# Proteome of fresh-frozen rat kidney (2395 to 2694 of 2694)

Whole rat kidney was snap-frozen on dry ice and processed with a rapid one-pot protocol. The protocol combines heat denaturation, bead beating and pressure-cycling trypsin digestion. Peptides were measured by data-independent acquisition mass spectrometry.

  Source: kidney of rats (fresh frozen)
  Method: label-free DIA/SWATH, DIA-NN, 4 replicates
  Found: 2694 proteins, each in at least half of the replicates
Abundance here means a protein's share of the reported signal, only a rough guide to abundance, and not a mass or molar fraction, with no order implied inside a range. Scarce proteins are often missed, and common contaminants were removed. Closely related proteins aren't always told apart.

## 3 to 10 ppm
  Arylacetamide deacetylase (Aadac) [Q9QZH8]
  Palmitoyl-protein thioesterase ABHD10, mitochondrial (Abhd10) [Q5I0K5]
  Arf-GAP with coiled-coil, ANK repeat and PH domain-containing protein 2 (Acap2) [Q5FVC7]
  Acyl-CoA-binding domain-containing protein 6 (Acbd6) [Q5RJK8]
  Arf-GAP with dual PH domain-containing protein 2 (Adap2) [Q9JK15]
  Arf-GAP domain and FG repeat-containing protein 1 (Agfg1) [Q4KLH5]
  Alkyldihydroxyacetonephosphate synthase, peroxisomal (Agps) [Q9EQR2]
  A-kinase anchor protein 8 (Akap8) [Q63014]
  Retinaldehyde dehydrogenase 3 (Aldh1a3) [Q8K4D8]
  Amphiphysin (Amph) [O08838]
  Serum amyloid P-component (Apcs) [P23680]
  Apolipoprotein B-100 (Apob) [Q7TMA5]
  Arfaptin-2 (Arfip2) [Q6AY65]
  Ubiquitin-like modifier-activating enzyme ATG7 (Atg7) [Q641Y5]
  Renin receptor (Atp6ap2) [Q6AXS4]
  Lipid droplet-regulating VLDL assembly factor AUP1 (Aup1) [A1L134]
  Class E basic helix-loop-helix protein 40 (Bhlhe40) [O35780]
  Ribosome biogenesis protein BRX1 homolog (Brix1) [Q4QQT6]
  Protein bassoon (Bsn) [O88778]
  Macrophage-capping protein (Capg) [Q6AYC4]
  Coiled-coil and C2 domain-containing protein 1A (Cc2d1a) [Q66HA5]
  Coiled-coil domain-containing protein 43 (Ccdc43) [Q5BK07]
  Serine/threonine-protein kinase MRCK alpha (Cdc42bpa) [O54874]
  Parafibromin (Cdc73) [Q4V8C8]
  Cyclin-dependent kinase 11B (Cdk11b) [P46892]
  Cyclin-dependent kinase 5 (Cdk5) [Q03114]
  Cyclin-dependent kinase 9 (Cdk9) [Q641Z4]
  Phosphatidate cytidylyltransferase 2 (Cds2) [Q91XU8]
  CUGBP Elav-like family member 2 (Celf2) [Q792H5]
  Craniofacial development protein 1 (Cfdp1) [Q75UQ2]
  CLIP-associating protein 2 (Clasp2) [Q99JD4]
  CCR4-NOT transcription complex subunit 10 (Cnot10) [Q5XIA4]
  Cytochrome c oxidase subunit 7B, mitochondrial (Cox7b) [P80431]
  Copine-7 (Cpne7) [H1UBN0]
  Cleavage and polyadenylation specificity factor subunit 7 (Cpsf7) [Q5XI29]
  Protein cereblon (Crbn) [Q56AP7]
  Protein disulfide isomerase Creld2 (Creld2) [Q4G063]
  Casein kinase I isoform gamma-1 (Csnk1g1/Csnk1g3) [Q62761]
  Casein kinase I isoform gamma-3 (Csnk1g3) [Q62763]
  Chondroitin sulfate proteoglycan 4 (Cspg4) [Q00657]
  Cleavage stimulation factor subunit 1 (Cstf1) [Q5BJQ6]
  Lanosterol 14-alpha demethylase (Cyp51a1) [Q64654]
  Drebrin (Dbn1) [Q07266]
  DDB1- and CUL4-associated factor 11 (Dcaf11) [Q5M9G8]
  Protein DDI1 homolog 1 (Ddi1) [A0JPP7]
  ATP-dependent DNA/RNA helicase DHX36 (Dhx36) [D4A2Z8]
  Disks large-associated protein 4 (Dlgap4) [P97839]
  DnaJ homolog subfamily B member 6 (Dnajb6) [Q6AYU3]
  Double C2-like domain-containing protein alpha (Doc2a) [P70611]
  Protein DPCD (Dpcd) [Q6AYM4]
  Protein Dr1 (Dr1) [Q5XI68]
  tRNA-dihydrouridine(47) synthase [NAD(P)(+)]-like (Dus3l) [Q3KRC5]
  Cytoplasmic dynein 2 heavy chain 1 (Dync2h1) [Q9JJ79]
  Elongation factor 1-alpha 2 (Eef1a2) [P62632]
  ER membrane protein complex subunit 10 (Emc10) [Q6AYH6]
  ER membrane protein complex subunit 3 (Emc3) [Q5U2V8]
  Endomucin (Emcn) [Q6AY82]
  Emerin (Emd) [Q63190]
  Ephrin type-A receptor 7 (Epha7) [P54759]
  Exosome complex component RRP45 (Exosc9) [Q4QR75]
  Coagulation factor XII (F12) [D3ZTE0]
  Flap endonuclease 1 (Fen1) [Q5XIP6]
  Fragile X messenger ribonucleoprotein 1 (Fmr1) [Q80WE1]
  Formin-binding protein 1 (Fnbp1) [Q8R511]
  Formin-binding protein 1-like (Fnbp1l) [Q2HWF0]
  Ribosome-releasing factor 2, mitochondrial (Gfm2) [Q5BJP6]
  Glutathione hydrolase 5 proenzyme (Ggt5) [Q9QWE9]
  GTPase IMAP family member 4 (Gimap4) [Q8K3K9]
  Dihydroxyacetone phosphate acyltransferase (Gnpat) [Q9ES71]
  Glycerophosphocholine phosphodiesterase GPCPD1 (Gpcpd1) [Q80VJ4]
  GRIP1-associated protein 1 (Gripap1) [Q9JHZ4]
  Beta-adrenergic receptor kinase 1 (Grk2) [P26817]
  Progranulin (Grn) [P23785]
  Glycogen synthase kinase-3 alpha (Gsk3a) [P18265]
  Transcription initiation factor IIB (Gtf2b) [P62916]
  General transcription factor IIF subunit 2 (Gtf2f2) [Q01750]
  GTP-binding protein 4 (Gtpbp4) [Q99P77]
  Host cell factor 2 (Hcfc2) [Q5RKG2]
  Isopentenyl-diphosphate Delta-isomerase 1 (Idi1) [O35760]
  Indoleamine 2,3-dioxygenase 2 (Ido2) [F1LV46]
  Intraflagellar transport protein 172 homolog (Ift172) [Q9JKU3]
  Intraflagellar transport protein 46 homolog (Ift46) [Q6AXQ9]
  Insulin-like growth factor-binding protein complex acid labile subunit (Igfals) [P35859]
  Inositol polyphosphate-4-phosphatase type I A (Inpp4a) [Q62784]
  Phosphatidylinositol 3,4,5-trisphosphate 5-phosphatase 2 (Inppl1) [Q9WVR3]
  Immunity-related GTPase family M protein (Irgm) [Q6AYC2]
  T-cell immunomodulatory protein (Itfg1) [Q8R4E1]
  Protein IWS1 homolog (Iws1) [Q3SWT4]
  Junctional adhesion molecule C (Jam3) [Q68FQ2]
  Jupiter microtubule associated homolog 1 (Jpt1) [Q6AXU6]
  Jupiter microtubule associated homolog 2 (Jpt2) [Q5BK20]
  KN motif and ankyrin repeat domain-containing protein 2 (Kank2) [D3ZD05]
  Kinesin-like protein KIF1C (Kif1c) [O35787]
  Neural cell adhesion molecule L1 (L1cam) [Q05695]
  La-related protein 7 (Larp7) [Q5XI01]
  Galectin-2 (Lgals2) [Q9Z144]
  Galectin-9 (Lgals9) [P97840]
  Membrane-associated guanylate kinase, WW and PDZ domain-containing protein 2 (Magi2) [O88382]
  MARCKS-related protein (Marcksl1) [Q9EPH2]
  Mannose-binding protein A (Mbl1) [P19999]
  Multiple coagulation factor deficiency protein 2 homolog (Mcfd2) [Q8K5B3]
  Mast cell protease 1 (Mcpt1) [P09650]
  Mapk-regulated corepressor-interacting protein 1 (Mcrip1) [B0BN72]
  Ubiquitin carboxyl-terminal hydrolase MINDY-1 (Mindy1) [Q5BJQ2]
  Ras-related protein M-Ras (Mras) [P97538]
  Double-strand break repair protein MRE11 (Mre11) [Q9JIM0]
  Large ribosomal subunit protein uL2m (Mrpl2) [Q498T4]
  Large ribosomal subunit protein uL3m (Mrpl3) [P18665]
  Murinoglobulin-2 (Mug2) [Q6IE52]
  Myeloid-associated differentiation marker (Myadm) [Q6VBQ5]
  Myeloid differentiation primary response protein MyD88 (Myd88) [Q6Y1S1]
  N-alpha-acetyltransferase 25, NatB auxiliary subunit (Naa25) [Q6QI44]
  Neural cell adhesion molecule 1 (Ncam1) [P13596]
  Neuronal calcium sensor 1 (Ncs1) [P62168]
  Neogenin (Neo1) [P97603]
  NIF3-like protein 1 (Nif3l1) [Q4V7D6]
  Nephrin (Nphs1) [Q9R044]
  NAD(P)H dehydrogenase [quinone] 1 (Nqo1) [P05982]
  Glucocorticoid receptor (Nr3c1) [P06536]
  7-methylguanosine phosphate-specific 5'-nucleotidase (Nt5c3b) [Q6AYP7]
  Nuclear pore complex protein Nup107 (Nup107) [P52590]
  Nuclear pore complex protein Nup153 (Nup153) [P49791]
  Nuclear pore membrane glycoprotein 210 (Nup210) [P11654]
  Nuclear RNA export factor 1 (Nxf1) [O88984]
  Outer dense fiber protein 1 (Odf1) [P21769]
  Optineurin (Optn) [Q8R5M4]
  Proton-activated chloride channel (Pacc1) [Q66H28]
  Programmed cell death protein 2 (Pdcd2) [P47816]
  Phosducin-like protein 3 (Pdcl3) [Q4KLJ8]
  Dual specificity calcium/calmodulin-dependent 3',5'-cyclic nucleotide phosphodiesterase 1B (Pde1b) [Q01066]
  [Pyruvate dehydrogenase [acetyl-transferring]]-phosphatase 1, mitochondrial (Pdp1) [O88483]
  Peroxisomal membrane protein PEX14 (Pex14) [Q642G4]
  Peroxisomal biogenesis factor 3 (Pex3) [Q9JJK4]
  Phosphatase and actin regulator 1 (Phactr1) [P62024]
  Polymeric immunoglobulin receptor (Pigr) [P15083]
  Phosphoinositide 3-kinase regulatory subunit 4 (Pik3r4) [P0C0R5]
  Phosphatidylinositol 5-phosphate 4-kinase type-2 alpha (Pip4k2a) [Q9R0I8]
  Membrane-associated phosphatidylinositol transfer protein 1 (Pitpnm1) [Q5U2N3]
  1-phosphatidylinositol 4,5-bisphosphate phosphodiesterase delta-1 (Plcd1) [P10688]
  Inactive phospholipase C-like protein 1 (Plcl1) [Q62688]
  Phospholipid scramblase 3 (Plscr3) [Q6QBQ4]
  GDP-fucose protein O-fucosyltransferase 1 (Pofut1) [Q6EV70]
  DNA polymerase delta subunit 2 (Pold2) [Q6AXY4]
  DNA polymerase epsilon subunit 3 (Pole3) [Q642A5]
  DNA-directed RNA polymerase II subunit RPB7 (Polr2g) [P62489]
  Serum paraoxonase/lactonase 3 (Pon3) [Q68FP2]
  Protein phosphatase 1 regulatory subunit 14A (Ppp1r14a) [Q99MC0]
  Protein phosphatase 1 regulatory subunit 1B (Ppp1r1b) [Q6J4I0]
  Neurabin-2 (Ppp1r9b) [O35274]
  cAMP-dependent protein kinase type II-beta regulatory subunit (Prkar2b) [P12369]
  Protein kinase C alpha type (Prkca) [P05696]
  Protein kinase C gamma type (Prkcg) [P63319]
  Major prion protein (Prnp) [P13852]
  Peripherin (Prph) [P21807]
  Tyrosine-protein phosphatase non-receptor type 1 (Ptpn1) [P20417]
  Receptor-type tyrosine-protein phosphatase S (Ptprs) [Q64605]
  UPF0688 protein C1orf174 homolog (Q5M951)
  Uncharacterized protein C6orf136 homolog (Q6MG12)
  Rab3 GTPase-activating protein catalytic subunit (Rab3gap1) [P69735]
  Ras-related protein Rab-4A (Rab4a) [P05714]
  ATP-dependent DNA helicase Q1 (Recql) [Q6AYJ1]
  RILP-like protein 1 (Rilpl1) [D3ZUQ0]
  Regulating synaptic membrane exocytosis protein 1 (Rims1) [Q9JIR4]
  E3 ubiquitin-protein ligase RNF114 (Rnf114) [Q6J2U6]
  E3 ubiquitin-protein ligase RNF123 (Rnf123) [D3ZXK7]
  Large ribosomal subunit protein eL43 (Rpl37a) [P61515]
  RWD domain-containing protein 4 (Rwdd4) [Q569B7]
  Protein S100-A9 (S100a9) [P50116]
  U4/U6.U5 tri-snRNP-associated protein 1 (Sart1) [Q5XIW8]
  Sodium channel protein type 3 subunit alpha (Scn3a) [P08104]
  N-terminal kinase-like protein (Scyl1) [Q5M9F8]
  Syntenin-1 (Sdcbp) [Q9JI92]
  Glia-derived nexin (Serpine2) [P07092]
  Swi5-dependent recombination DNA repair protein 1 homolog (Sfr1) [Q6TXG9]
  Endophilin-B2 (Sh3glb2) [Q5PPJ9]
  SH3 domain-containing kinase-binding protein 1 (Sh3kbp1) [Q925Q9]
  SH3 and multiple ankyrin repeat domains protein 2 (Shank2) [Q9QX74]
  Signal-induced proliferation-associated 1-like protein 1 (Sipa1l1) [O35412]
  Probable proton-coupled zinc antiporter SLC30A3 (Slc30a3) [Q6QIX3]
  Choline transporter-like protein 2 (Slc44a2) [B4F795]
  Solute carrier organic anion transporter family member 1A1 (Slco1a1) [P46720]
  SWI/SNF-related matrix-associated actin-dependent regulator of chromatin subfamily E member 1 (Smarce1) [Q56A18]
  Clathrin coat assembly protein AP180 (Snap91) [Q05140]
  Sortilin (Sort1) [O54861]
  Spondin-1 (Spon1) [P35446]
  SPRY domain-containing protein 7 (Spryd7) [Q5M7T2]
  Spermatid perinuclear RNA-binding protein (Strbp) [Q9JKU6]
  Sulfotransferase 2B1 (Sult2b1) [Q29YR5]
  Small VCP/p97-interacting protein (Svip) [P0C0A9]
  Transcription initiation factor TFIID subunit 9 (Taf9) [Q5BKE0]
  Serine/threonine-protein kinase TAO3 (Taok3) [Q53UA7]
  Tubulin-specific chaperone E (Tbce) [Q5FVQ9]
  TATA box-binding protein-like 2 (Tbpl2) [A6H909]
  Tudor domain-containing protein 7 (Tdrd7) [Q9R1R4]
  Testis development-related protein (Tdrp) [Q498E2]
  Acyl-coenzyme A thioesterase THEM4 (Them4) [Q566R0]
  Protein THEM6 (Them6) [Q5XIE1]
  Transducin-like enhancer protein 4 (Tle4/Tle3) [Q07141]
  Torsin-1A (Tor1a) [Q68G38]
  Tripartite motif-containing protein 72 (Trim72) [A0JPQ4]
  Tubulin alpha-8 chain (Tuba8) [Q6AY56]
  Ubiquitin-associated domain-containing protein 1 (Ubac1) [Q5XIR9]
  Ubiquitin-conjugating enzyme E2 B (Ube2b) [P63149]
  Uridine-cytidine kinase 2 (Uck2) [Q9QYG8]
  Ufm1-specific protease 2 (Ufsp2) [Q5XIB4]
  Ubiquitin carboxyl-terminal hydrolase 19 (Usp19) [Q6J1Y9]
  Ubiquitin carboxyl-terminal hydrolase 4 (Usp4) [B2GUZ1]
  Vitamin K epoxide reductase complex subunit 1-like protein 1 (Vkorc1l1) [Q6TEK3]
  Vacuolar protein sorting-associated protein 28 homolog (Vps28) [B5DEN9]
  Vacuolar protein sorting-associated protein 33A (Vps33a) [Q63615]
  Syndetin (Vps50) [F1LSG8]
  Vesicle transport through interaction with t-SNAREs homolog 1A (Vti1a) [Q9JI51]
  WD repeat-containing protein 26 (Wdr26) [F1LTR1]
  WD repeat-containing protein 35 (Wdr35) [A6N6J5]
  WD repeat-containing protein 44 (Wdr44) [Q9R037]
  WD repeat-containing protein 5 (Wdr5) [Q498M4]
  DNA repair protein XRCC1 (Xrcc1) [Q9ESZ0]
  Protein YIPF3 (Yipf3) [Q6TUD4]
  Transcription factor YY2 (Yy2) [P0C6P6]
  Centromere/kinetochore protein zw10 homolog (Zw10) [Q4V8C2]

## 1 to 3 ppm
  Multidrug resistance-associated protein 1 (Abcc1) [Q8CG09]
  Acyl-coenzyme A synthetase ACSM5, mitochondrial (Acsm5) [Q6AYT9]
  RNA demethylase ALKBH5 (Alkbh5) [D3ZKD3]
  Aldehyde oxidase 1 (Aox1) [Q9Z0U5]
  DCC-interacting protein 13-beta (Appl2) [B4F779]
  Rho GTPase-activating protein 29 (Arhgap29) [Q5PQJ5]
  Asparagine synthetase [glutamine-hydrolyzing] (Asns) [P49088]
  Autophagy protein 5 (Atg5) [Q3MQ06]
  BAR/IMD domain-containing adapter protein 2-like 1 (Baiap2l1) [Q3KR97]
  BBSome complex member BBS2 (Bbs2) [Q99MH9]
  Beclin-1 (Becn1) [Q91XJ1]
  BH3-interacting domain death agonist (Bid) [Q9JLT6]
  Carbonic anhydrase-related protein (Ca8) [Q5PPN4]
  Coiled-coil domain-containing protein 127 (Ccdc127) [Q6PEB9]
  Translation initiation factor eIF2 assembly protein (Cdc123) [Q62834]
  Anaphase-promoting complex subunit CDC26 (Cdc26) [Q6YDN7]
  Cdc42 effector protein 1 (Cdc42ep1) [A1A5P0]
  CDKN2A-interacting protein (Cdkn2aip) [Q5U2X0]
  Chromogranin-A (Chga) [P10354]
  Chitinase domain-containing protein 1 (Chid1) [A0JPQ9]
  CAP-Gly domain-containing linker protein 2 (Clip2) [O55156]
  Transcriptional repressor CTCF (Ctcf) [Q9R1D1]
  Spliceosome-associated protein CWC15 homolog (Cwc15) [Q5BJP2]
  Cytochrome b-245 chaperone 1 (Cybc1) [Q6AYA6]
  Cytochrome P450 3A9 (Cyp3a9) [P51538]
  Cytochrome P450 4A10 (Cyp4a10) [P08516]
  Death-associated protein 1 (Dap) [Q9QX67]
  Decreased expression in renal and prostate cancer protein (Derpc) [B2RYL1]
  Alpha-endosulfine (Ensa) [P60841]
  F-box only protein 3 (Fbxo3) [D4ABP9]
  Tyrosine-protein kinase Fyn (Fyn) [Q62844]
  Geranylgeranyl pyrophosphate synthase (Ggps1) [Q6F596]
  Glycolipid transfer protein (GLTP) [B0BNM9]
  Glutamate-rich WD repeat-containing protein 1 (Grwd1) [Q5XI13]
  Hexokinase-2 (Hk2) [P27881]
  Homer protein homolog 3 (Homer3) [Q9Z2X5]
  E3 ubiquitin-protein ligase HUWE1 (Huwe1) [P51593]
  Inositol 1,4,5-trisphosphate-gated calcium channel ITPR2 (Itpr2) [P29995]
  Hormone-sensitive lipase (Lipe) [P15304]
  Lipolysis-stimulated lipoprotein receptor (Lsr) [Q9WU74]
  Mitochondrial import inner membrane translocase subunit TIM16 (Magmas-ps1) [Q6EIX2]
  Mediator of DNA damage checkpoint protein 1 (Mdc1) [Q5U2M8]
  Target of rapamycin complex subunit LST8 (Mlst8) [Q9Z2K5]
  Protein OS-9 (Os9) [Q5RKH6]
  T-kininogen 2 (P08932)
  Peptidylglycine alpha-amidating monooxygenase (Pam) [P14925]
  Proline-, glutamic acid- and leucine-rich protein 1 (Pelp1) [Q56B11]
  Pescadillo homolog (Pes1) [Q3B8N8]
  Type 1 phosphatidylinositol 4,5-bisphosphate 4-phosphatase (Pip4p1) [Q5PPM8]
  1-phosphatidylinositol 4,5-bisphosphate phosphodiesterase beta-4 (Plcb4) [Q9QW07]
  DNA-directed RNA polymerases I, II, and III subunit RPABC1 (Polr2e) [B0BNE2]
  26S proteasome non-ATPase regulatory subunit 10 (Psmd10) [Q9Z2X3]
  Prostaglandin F2 receptor negative regulator (Ptgfrn) [Q62786]
  Peroxisomal membrane protein 2 (Pxmp2) [Q07066]
  RNA-binding motif, single-stranded-interacting protein 1 (Rbms1) [Q5PQP1]
  RNA polymerase II-associated protein 3 (Rpap3) [Q68FQ7]
  SR-related and CTD-associated factor 4 (Scaf4) [Q63627]
  Secretory carrier-associated membrane protein 5 (Scamp5) [Q9JKE3]
  45 kDa calcium-binding protein (Sdf4) [Q91ZS3]
  L-serine dehydratase/L-threonine deaminase (Sds) [P09367]
  Leucine-rich repeat protein SHOC-2 (Shoc2) [Q6AYI5]
  NAD-dependent protein deacetylase sirtuin-1 (Sirt1) [A0A0G2JZ79]
  Sodium-dependent phosphate transporter 2 (Slc20a2) [Q63488]
  Solute carrier family 22 member 23 (Slc22a23) [Q9QZG1]
  Survival of motor neuron-related-splicing factor 30 (Smndc1) [Q4QQU6]
  Serine/threonine-protein kinase TAO1 (Taok1) [O88664]
  Tudor domain-containing protein 3 (Tdrd3) [Q66HC1]
  THO complex subunit 5 homolog (Thoc5) [Q68FX7]
  THO complex subunit 6 homolog (Thoc6) [Q6AY87]
  DNA topoisomerase I, mitochondrial (Top1mt/Top1) [Q6IM78]
  Tumor protein p63-regulated gene 1-like protein (Tprg1l) [A8WCF8]
  Triple functional domain protein (Trio) [F1M0Z1]
  Mitochondrial tRNA-specific 2-thiouridylase 1 (Trmu) [B1WC37]
  Vascular cell adhesion protein 1 (Vcam1) [P29534]
  Deubiquitinating protein VCPIP1 (Vcpip1) [Q8CF97]
  tRNA (34-2'-O)-methyltransferase regulator WDR6 (Wdr6) [Q5XFW6]
  AN1-type zinc finger protein 6 (Zfand6) [Q6DGF4]
  Zinc finger RNA-binding protein (Zfr) [Q562A2]

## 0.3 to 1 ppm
  Acyl-CoA 6-desaturase (Fads2) [Q9Z122]
  Zinc finger CCCH domain-containing protein 14 (Zc3h14) [Q7TMD5]